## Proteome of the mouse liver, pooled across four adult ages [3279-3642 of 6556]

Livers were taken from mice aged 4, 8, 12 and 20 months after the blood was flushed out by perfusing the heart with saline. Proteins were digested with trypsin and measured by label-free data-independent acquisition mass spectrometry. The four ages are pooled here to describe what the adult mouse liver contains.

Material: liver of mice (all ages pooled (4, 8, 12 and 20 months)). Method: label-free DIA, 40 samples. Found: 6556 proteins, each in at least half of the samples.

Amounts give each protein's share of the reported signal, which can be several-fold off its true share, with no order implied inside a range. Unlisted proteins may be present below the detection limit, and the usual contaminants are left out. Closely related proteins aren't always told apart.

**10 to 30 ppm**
gene,accession
8030462N17Rik,Q0VAW6
Aak1,Q3UHJ0
Aatf,Q9JKX4
Abcb4,P21440
Abcb6,Q9DC29
Abcc3,B2RX12
Abcf3,Q8K268
Abhd3,Q91ZH7
Acot2,Q9QYR9
Acyp2,P56375
Adgrg3,Q8R0T6
Adgrl2,Q8JZZ7
Adss1,P28650
Ag2,Q3UPL5
Agmo,Q8BS35
AI182371,A0A2I3BRQ1
Akap11,E9Q777
Akap8l,Q9R0L7
Akr1b8,P45377
Alas1,Q8VC19
Alg2,Q9DBE8
Alkbh5,Q3TSG4
Ammecr1,Q9JHT5
Ampd2,Q9DBT5
Ankrd49,Q8VE42
Anxa3,O35639
Ap3b1,Q9Z1T1
Ap3m1,Q9JKC8
Apof,Q91V80
Arhgap1,Q5FWK3
Arhgap12,Q8C0D4
Arhgap29,Q8CGF1
Arid1a,A2BH40
Ascc2,Q91WR3
Atf1,P81269
Atp13a1,Q9EPE9
Atp2b4,Q6Q477
Atp6v1d,P57746
Atxn10,P28658
Bacc1,Q9DCT6
Baz2a,Q91YE5
Bcas3,Q8CCN5
Bccip,Q9CWI3
Bcl9l,Q67FY2
Bdh2,Q8JZV9
Bod1l,E9Q6J5
C4bpa,P08607
Ca8,P28651
Cadm3,Q99N28
Casc3,Q8K3W3
Ccar2,Q8VDP4
Cfb,P04186
Cfd,P03953
Chmp6,P0C0A3
Clec1b,Q9JL99
Colgalt1,Q8K297
Commd6,Q3V4B5
Copg2,Q9QXK3
Cops7a,Q9CZ04
Cox19,Q8K0C8
Cox7a2l,Q61387
Cpn2,Q9DBB9
Cpne1,Q8C166
Crebbp,P45481
Csk,P41241
Ctcf,Q61164
Ctnna2,Q61301
Cygb,Q9CX80
Cyp20a1,Q8BKE6
Dab2ip,Q3UHC7
Dcp1b,Q3U564
Dcps,Q9DAR7
Ddx19a,Q61655
Derpc,P0CG14
Dhx30,Q99PU8
Dicer1,Q8R418
Dip2b,Q3UH60
Dlg3,P70175
Dpm1,O70152
Dpm3,Q9D1Q4
Dsc2,P55292
Dusp3,Q9D7X3
Dync1li2,Q6PDL0
Edc3,Q8K2D3
Eef1e1,Q9D1M4
Emc8,O70378
Eml2,Q7TNG5
Epx,P49290
Erbin,Q80TH2
Erlin2,Q8BFZ9
Esyt1,Q3U7R1
Exoc1,Q8R3S6
Exoc3,Q6KAR6
Ezr,P26040
F10,O88947
F5,O88783
Fam98c,E9PYD1
Farp2,Q91VS8
Fbxo3,Q9DC63
Fetub,Q9QXC1
Fndc3a,Q8BX90
Gab1,Q9QYY0
Gabarapl1,Q8R3R8
Gatd1,Q8BFQ8
Gbf1,Q6DFZ1
Git1,Q68FF6
Glyr1,Q922P9
Gm4756,A0A140LIS8
Gmpr2,Q99L27
Golga3,P55937
Gpc4,P51655
Grb2,Q60631
Gtf2e1,Q9D0D5
Hdac1,O09106
Herpud1,Q9JJK5
Htra2,Q9JIY5
Idnk,Q8R0J8
Ighv1-26,A0A075B5V0
Ighv10-1,A0A0B4J1J6
Igkv3-2,A0A075B5P0
Ilf2,Q9CXY6
Ilvbl,Q8BU33
Impdh1,P50096
Impdh2,P24547
Inf2,Q0GNC1
Insr,P15208
Ints12,Q9D168
Ipo5,Q8BKC5
Irf6,P97431
Isoc2b,Q9DCC7
Itih1,Q61702
Itih2,Q61703
Itsn2,Q9Z0R6
Jagn1,Q5XKN4
Jsrp1,Q3MI48
Kif1c,O35071
Kif21a,Q9QXL2
Kng2,Q6S9I3
Kti12,Q9D1R2
Lamtor3,O88653
Ldhb,P16125
Lemd3,Q9WU40
Leng1,Q9DB98
Lgals8,Q9JL15
Lifr,P42703
Lims1,Q99JW4
Lims2,Q91XD2
Lpin2,Q99PI5
Ltv1,Q6NSQ7
Lyn,P25911
Magi2,Q9WVQ1
Magi3,Q9EQJ9
Maip1,Q8BHE8
Map2k2,Q63932
Mapk14,P47811
Mapre2,Q8R001
Med29,Q9DB91
Metap1,Q8BP48
Mgmt,P26187
Mif4gd,Q3UBZ5
Mipep,A6H611
Mmaa,Q8C7H1
Mmgt1,Q8K273
Mob4,Q6PEB6
Mospd2,Q9CWP6
Mphosph6,Q9D1Q1
Mpv17,P19258
Mrpl1,Q99N96
Mrpl27,Q99N92
Mrpl39,Q9JKF7
Mrpl47,Q8K2Y7
Mrps2,Q924T2
Mrps21,P58059
Mrps22,Q9CXW2
Mrps35,Q8BJZ4
Mrps9,Q9D7N3
Msrb1,Q9JLC3
Mta2,Q9R190
Mtatp6,P00848
Mtfr1,Q99MB2
Mthfsl,L7N466
Mtif3,Q9CZD5
Mvk,Q9R008
Naa10,Q9QY36
Naaladl2,A0A0N4SUJ3
Nav2,V9GXT3
Ndrg1,Q62433
Nectin3,Q9JLB9
Nelfa,Q8BG30
Nepro,Q8R2U2
Nfix,P70257
Ngrn,Q99KS2
Nhlrc2,Q8BZW8
Nif3l1,Q9EQ80
Nipsnap2,O55126
Nmi,O35309
Nmral1,Q8K2T1
Nol8,Q3UHX0
Nubp2,Q9R061
Nudcd3,Q8R1N4
Nudt14,Q9D142
Nudt16,Q6P3D0
Nudt2,P56380
Nudt4,Q8R2U6
Nudt8,Q9CR24
Nudt9,Q8BVU5
Nup35,Q8R4R6
Odr4,Q4PJX1
Ormdl2,Q9CQZ0
Osbpl8,B9EJ86
Osbpl9,A2A8Z1
Otulin,Q3UCV8
Pard3,Q99NH2
Parp4,E9PYK3
Parva,Q9EPC1
Pcna,P17918
Pdk1,Q8BFP9
Peak1,Q69Z38
Pex16,Q91XC9
Pex7,P97865
Pfas,Q5SUR0
Pfkm,P47857
Phf5a,P83870
Pik3r1,P26450
Pithd1,Q8BWR2
Pla2g15,Q8VEB4
Pld4,Q8BG07
Plekhg3,Q4VAC9
Ppl,Q9R269
Ppme1,Q8BVQ5
Ppox,P51175
Ppp1r18,Q8BQ30
Ppp1r9b,Q6R891
Ppp4r3a,Q6P2K6
Ppp5c,Q60676
Prcp,Q7TMR0
Prg2,Q61878
Prkab1,Q9R078
Prkacb,P68181
Prkra,Q9WTX2
Prp4k,Q61136
Prxl2b,Q9DB60
Psmb10,O35955
Psme3,P61290
Pstpip2,Q99M15
Ptpmt1,Q66GT5
Puf60,Q3UEB3
Pum2,Q80U58
Pygb,Q8CI94
Q149G0,Q149G0
Rab5b,P61021
Rabggta,Q9JHK4
Rai14,Q9EP71
Rbbp6,P97868
Rbm26,Q6NZN0
Rbm33,Q9CXK9
Rdh10,Q8VCH7
Retreg3,Q9CQV4
Rilpl1,Q9JJC6
Rnase4,Q9JJH1
Rnf2,Q9CQJ4
Rpa2,Q62193
Rraga,Q80X95
Rsrc2,A2RTL5
Rufy3,Q9D394
S100a16,Q9D708
S100a4,P07091
Sash1,P59808
Sat2,Q6P8J2
Scaf1,Q5U4C3
Scaf4,Q7TSH6
Scaf8,Q6DID3
Scn1b,P97952
Scyl2,Q8CFE4
Sdr39u1,Q5M8N4
Sec23ip,Q6NZC7
Sec61g,P60060
Secisbp2,Q3U1C4
Sepsecs,Q6P6M7
Septin10,Q8C650
Serpina3m,Q03734
Serpind1,P49182
Serpine2,Q07235
Sfxn3,Q91V61
Sgk2,Q9QZS5
Sgsh,Q9EQ08
Sh2b1,Q91ZM2
Sik3,Q6P4S6
Sike1,Q9CPR7
Slc17a3,G3UWD9
Slc22a28,B2RT89
Slc31a1,Q8K211
Slc35d1,A2AKQ0
Slc7a2,P18581
Slx9,P58468
Smc1a,Q9CU62
Smim26,Q3V460
Smpd2,O70572
Smpdl3a,P70158
Smyd5,Q3TYX3
Snrnp27,Q8K194
Snrnp40,Q6PE01
Snta1,Q61234
Sparc,P07214
Srp19,Q9D7A6
Srr,Q9QZX7
Srxn1,Q9D975
Ssrp1,Q08943
Stk3,Q9JI10
Stxbp3,Q60770
Sugt1,Q9CX34
Supt5h,O55201
Surf1,P09925
Svip,Q3UZP4
Synpo,Q8CC35
Tacc2,A0A140LHH8
Tcirg1,Q9JHF5
Tdrd3,Q91W18
Tgfbi,P82198
Thtpa,Q8JZL3
Thumpd1,Q99J36
Tiam2,Q6ZPF3
Timm10b,Q9WV96
Timm17b,Q9Z0V7
Timm21,Q8CCM6
Tlcd2,Q8VC26
Tma16,Q9CR02
Tmem11,Q8BK08
Tmem160,Q9D938
Tmem70,Q921N7
Tmlhe,Q91ZE0
Tmx2,Q9D710
Top2b,Q64511
Tprkb,Q8QZZ7
Trim25,Q61510
Trip12,G5E870
Tubb3,Q9ERD7
Tut1,Q8R3F9
U2surp,Q6NV83
Uaca,Q8CGB3
Uba2,Q9Z1F9
Uba3,Q8C878
Ubac2,Q8R1K1
Ubap1,Q8BH48
Ubr4,A2AN08
Uck1,P52623
Ufsp2,Q99K23
Usp4,P35123
Usp8,Q80U87
Uvrag,Q8K245
Vkorc1l1,Q6TEK5
Vma21,Q78T54
Vps26b,Q8C0E2
Vps36,Q91XD6
Vps37c,Q8R105
Wdr44,Q6NVE8
Wrap73,Q9JM98
Xpnpep3,B7ZMP1
Xpo7,Q9EPK7
Xrcc5,P27641
Xrn2,Q9DBR1
Znf148,Q61624
Znf22,Q9ERU3
Znf830,Q8R1N0